Homo sapiens SLC25A36, Solute carrier family 25 member 36 [Q96CQ1]

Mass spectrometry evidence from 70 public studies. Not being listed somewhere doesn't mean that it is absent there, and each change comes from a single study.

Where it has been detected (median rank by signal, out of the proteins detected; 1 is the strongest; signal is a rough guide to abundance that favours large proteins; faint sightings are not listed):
* NCI-H660 cells	rank 2500 of 9500 (1 study)
* brain	rank 2000 of 5500 (2 studies, 1600 to 2400)
* BE(2)-C cells	rank 2400 of 7400 (1 study)
* kidney	rank 2300 of 6400 (1 study)
* temporal cortex	rank 2200 of 5300 (1 study)
* adrenal gland	rank 2500 of 6300 (1 study)
* skin tumor	rank 2600 of 6500 (1 study)
* cerebellum	rank 2100 of 3700 (1 study)
* fibroblasts	rank 3100 of 7600 (1 study)
* granulosa cells	rank 2700 of 5700 (1 study)
* LNCaP cells	rank 3700 of 8800 (1 study)
* MelJuSo cells	rank 3400 of 6700 (1 study)
* MIA PaCa-2 cells	rank 3400 of 6900 (2 studies, 3400 to 3500)
* PSN1 cells	rank 4000 of 8900 (1 study)
* hippocampal graft (Homo sapiens with Mus musculus)	rank 3800 of 7600 (1 study)
* H441 cells	rank 3900 of 7700 (2 studies, 2800 to 5100)
* H460 cells	rank 3700 of 6500 (1 study)
* hippocampus	rank 3400 of 5300 (1 study)
* HCT116 cells	rank 4100 of 7900 (2 studies, 3100 to 5200)
* kidney tubules	rank 3400 of 5000 (1 study)
* SH-SY5Y cells	rank 4500 of 8600 (2 studies, 2800 to 6300)
* jejunal enteroids	rank 4000 of 6700 (1 study)
* iPSC-derived neurons	rank 4500 of 8200 (2 studies, 4000 to 5000)
* induced neurons	rank 4400 of 7800 (2 studies, 3000 to 5800)
* CA1 region of hippocampus	rank 3700 of 5300 (1 study)
* kidney cortex	rank 4000 of 6200 (1 study)
* ovarian tumor	rank 5000 of 8900 (1 study)
* Huh7 cells	rank 4500 of 6900 (2 studies, 3900 to 5100)
* HEK293 cells	rank 4700 of 7400 (2 studies, 4100 to 5200)
* white matter	rank 4500 of 6900 (1 study)
* NCI-H1568 cells	rank 4700 of 7200 (1 study)
* embryonic stem cells	rank 4700 of 7200 (1 study)
* prostate cancer organoids	rank 4800 of 7100 (1 study)
* SW1463 cells	rank 5300 of 8600 (1 study)
* PC-3 cells	rank 5300 of 8300 (2 studies, 4600 to 6000)
* 293T cells	rank 5100 of 7600 (1 study)
* A549 cells (Homo sapiens with Influenza A virus)	rank 5400 of 8600 (1 study)
* Huh7 cells (Homo sapiens with Severe acute respiratory syndrome coronavirus 2)	rank 5100 of 7600 (1 study)
* 293T cells (Homo sapiens with Severe acute respiratory syndrome coronavirus 2)	rank 5100 of 7600 (1 study)
* trophectoderm-like cells	rank 5700 of 8600 (1 study)
* Jurkat cells	rank 5400 of 7700 (2 studies, 4300 to 6400)
* OCI-Ly1 cells	rank 5500 of 7900 (1 study)
* iPSC-derived macrophages	rank 6100 of 9100 (1 study)
* MDA-MB-468 cells	rank 6800 of 11000 (1 study)

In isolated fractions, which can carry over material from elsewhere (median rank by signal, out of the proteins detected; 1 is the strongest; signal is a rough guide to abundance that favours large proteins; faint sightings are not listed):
* retina, lysis buffer extract	rank 1300 of 4400 (1 study)

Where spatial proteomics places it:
* mitochondrion	NCI-H1568 cells, NCI-H1975 cells, NCI-H2009 cells, NCI-H727 cells, HEK293 cells, iNeurons
* mitochondrial membrane	HCC827 cells, MCF7 cells, U251 cells

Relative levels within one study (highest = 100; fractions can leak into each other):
* LCC2 cells 100, MCF7 cells 79, HCC1937 cells 70, BT-549 cells 67, down to HCC70 cells 47
* fractions of MDA-MB-231 cells: motile vesicles 100, blebbisomes 66, large extracellular vesicles 29

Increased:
* cortical organoids (IDMA medium) vs undifferentiated iPSCs — 10-week cortical organoids differentiated from human induced pluripotent stem cells vs human induced pluripotent stem cells (UCLiOO017-A-1 line) — quantified only in IDMA organoid (n=3)
* cortical organoids (BrainPhys medium) vs undifferentiated iPSCs — 10-week cortical organoids differentiated from human induced pluripotent stem cells vs human induced pluripotent stem cells (UCLiOO017-A-1 line) — quantified only in BrainPhys organoid (n=3)
* indisulam (24 h) vs DMSO — human HCT116 cells — 1.7x (n=6)
* hypoxia (1% O2, 1 week) vs normoxia (21% O2) — human HEK293 wild-type cells — 2.7x (n=3)
* chronic heat stress 39 °C for 1 day vs 37 °C, wild type — human HEK293T cells — 1.9x (n=3)
* chronic heat stress 39 °C for 4 days vs 37 °C, wild type — human HEK293T cells — 2x (n=3)
* chronic heat stress 39 °C for 1 day vs 37 °C, Hsp90α knockout — human HEK293T cells — 1.7x (n=3)
* chronic heat stress 39 °C for 1 day vs 37 °C, Hsp90β knockout — human HEK293T cells — 1.6x (n=3)
* MG132 (from 2 h after infection) vs no MG132, in vaccinia virus infection at 12 h — human HFFF-TERT fibroblasts — 1.5x (n=3)
* PHD2 and GSTP1 double knockout vs control — human HT29 colorectal cancer cells — 1.6x (n=3)
* hydrogen peroxide (2 h, lysed 24 h later) vs untreated — proliferative early-passage human IMR90 lung fibroblasts — 2.7x (n=3)
* day 1 vs day 0 of neuronal differentiation — H9 human embryonic stem cells differentiating into induced neurons by NGN2 induction — 2.2x (n=2)
* day 2 vs day 0 of neuronal differentiation — H9 human embryonic stem cells differentiating into induced neurons by NGN2 induction — 2.9x (n=2)
* day 4 vs day 0 of neuronal differentiation — H9 human embryonic stem cells differentiating into induced neurons by NGN2 induction — 4.3x (n=2)
* day 6 vs day 0 of neuronal differentiation — H9 human embryonic stem cells differentiating into induced neurons by NGN2 induction — 4.4x (n=2); this study has 4 more such comparisons
* day 7 of neuronal induction vs undifferentiated iPSCs — human iPSC-derived cells carrying doxycycline-inducible NGN2, cultured feeder-free — 3.2x (n=3)
* day 14 of neuronal induction vs undifferentiated iPSCs — human iPSC-derived cells carrying doxycycline-inducible NGN2, cultured feeder-free — 3.9x (n=3)
* day 7 of neuronal differentiation vs undifferentiated iPSCs — human KOLF2.1J iPSCs differentiated into neurons in culture — 3.2x (n=5)
* day 10 of neuronal differentiation vs undifferentiated iPSCs — human KOLF2.1J iPSCs differentiated into neurons in culture — 4.1x (n=5)
* day 14 of neuronal differentiation vs undifferentiated iPSCs — human KOLF2.1J iPSCs differentiated into neurons in culture — 4.9x (n=5)
* day 21 of neuronal differentiation vs undifferentiated iPSCs — human KOLF2.1J iPSCs differentiated into neurons in culture — 5x (n=5)
* day 28 of neuronal differentiation vs undifferentiated iPSCs — human KOLF2.1J iPSCs differentiated into neurons in culture — 4.6x (n=5)
* doxycycline-induced expanded PABPN1 (Ala16) vs vehicle — cytosolic fraction of human MB135 myoblasts with inducible PABPN1 Ala16 — 2.3x (n=3)
* tamoxifen-resistant (TAMR) cells with 4-hydroxytamoxifen vs parental cells in normal medium — human MCF7 breast cancer cells — 1.5x (n=3)
* hydroxychloroquine vs water control — human MIA PaCa-2 pancreatic cancer cells — quantified only in HCQ (n=3)
* 500 nM brequinar (7 days) vs DMSO — human PaTu-8902 pancreatic cancer cells — 1.4x (n=3)
* 5 uM brequinar (7 days) vs DMSO — human PaTu-8902 pancreatic cancer cells — 1.4x (n=3)
* 5 uM brequinar (24 h) vs DMSO — human PaTu-8988T pancreatic cancer cells — 1.3x (n=3)
* differentiation for 10 days vs undifferentiated, wild type — human SH-SY5Y neuroblastoma cells — 2.8x (n=3)

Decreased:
* TGS1 knockdown vs control shRNA — human acute myeloid leukaemia cells — 1.6x (n=3)
* SARS-CoV-2 infection (24 h) vs mock — human Calu-3 cells — 1.5x (n=3)
* CL1-5 cell line vs CL1-0 cell line — membrane proteins from human lung adenocarcinoma cell lines — 1.8x (n=3)
* wheldone (1 µM, 24 h) vs DMSO — human OVCAR3 ovarian cancer cells — 1.5x (n=3)
* 10 µM TBBPA vs DMSO (8 days) — in vitro differentiated human SGBS adipocytes — 2x (n=4)
* 10 µM TBBPS vs DMSO (8 days) — in vitro differentiated human SGBS adipocytes — 1.8x (n=4)
* 1 nM R1881 for 28 h vs DMSO — human VCaP prostate cancer cells after 2 days in hormone-deprived medium — 1.7x (n=3)

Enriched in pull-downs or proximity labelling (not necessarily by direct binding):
* wild-type envelope pull-down vs control pull-down — anti-FLAG pull-downs from human HaCaT keratinocytes expressing FLAG-tagged dengue virus envelope protein — quantified only in HaCaT WT E (n=3)
* E273T envelope pull-down vs control pull-down — anti-FLAG pull-downs from human HaCaT keratinocytes expressing FLAG-tagged dengue virus envelope protein — quantified only in HaCaT E273T (n=3)

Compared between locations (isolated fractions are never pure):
* membrane/organelle fraction vs cytosol, resting cells — Homo sapiens CD4+ T cells — 1.8x higher (n=3)
* MoVes vs small EVs — extracellular vesicles from human MDA-MB-231 breast cancer cells — quantified only in MoVes (n=3)